Mybph (Myosin-binding protein H), Rattus norvegicus

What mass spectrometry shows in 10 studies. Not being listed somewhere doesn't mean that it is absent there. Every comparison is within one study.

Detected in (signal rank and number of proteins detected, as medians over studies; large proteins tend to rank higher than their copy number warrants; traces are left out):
* skeletal muscle  no. 130 of 2600 (2 studies, 120 to 140)
* tibialis anterior muscle  no. 79 of 640 (1 study)
* gastrocnemius muscle  no. 110 of 400 (1 study)
* plantaris muscle  no. 280 of 1100 (1 study)
* muscle  no. 580 of 1400 (1 study)

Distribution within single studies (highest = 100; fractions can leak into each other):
* skeletal muscle 100

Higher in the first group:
* membrane-enriched fraction of rat L6 myoblast cell line differentiated into myotubes; 1 day of differentiation vs undifferentiated myoblasts: 1.8-fold (n=3)
* membrane-enriched fraction of rat L6 myoblast cell line differentiated into myotubes; 3 days of differentiation vs undifferentiated myoblasts: 2.6-fold (n=3)
* membrane-enriched fraction of rat L6 myoblast cell line differentiated into myotubes; 7-day myotubes vs undifferentiated myoblasts: 5.6-fold (n=3)

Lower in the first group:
* hearts of young Sprague-Dawley rats, males and females pooled; doxorubicin vs saline: 1.5-fold (n=6)

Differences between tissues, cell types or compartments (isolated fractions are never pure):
* femoral bone tissue of rats; defect callus with scaffold vs contralateral bone, diabetic rats, 21 days: 1.6-fold higher (n=4)
* Rattus norvegicus; skeletal muscle vs heart: quantified only in muscle (n=8, technical repeats)
* Rattus norvegicus; leg muscle vs kidney: quantified only in leg muscle (n=4)

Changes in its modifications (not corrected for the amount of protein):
* S428 phosphorylation (O88599): differentiated rat L6 myotubes; DNP vs untreated: 2.6-fold lower (n=4)
* S428 phosphorylation (O88599): differentiated rat L6 myotubes; thapsigargin vs untreated: 3-fold higher (n=4)
* S428 phosphorylation (O88599): differentiated rat L6 myotubes; hyperosmotic stress vs untreated: 3.8-fold higher (n=3)